== Gallus gallus DnaJ heat shock protein family (Hsp40) member A3 (DNAJA3) ==

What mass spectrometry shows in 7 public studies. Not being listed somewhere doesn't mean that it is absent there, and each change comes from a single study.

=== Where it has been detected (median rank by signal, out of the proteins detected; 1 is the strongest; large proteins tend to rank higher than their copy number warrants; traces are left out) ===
- liver  no. 920 of 5300 (1 study)
- midbrain  no. 1100 of 5800 (1 study)
- DT40 cells  no. 1100 of 4100 (1 study)
- chondrogenic micromass culture  no. 2100 of 5900 (1 study)
- bursa of Fabricius (Gallus gallus with Reticuloendotheliosis virus)  no. 2100 of 5600 (1 study)
- brain  no. 2800 of 6300 (1 study)

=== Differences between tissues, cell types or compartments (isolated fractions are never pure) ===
- migrasomes (trypsin) vs cell body — Gallus gallus embryo cells — 2.2x higher (n=2)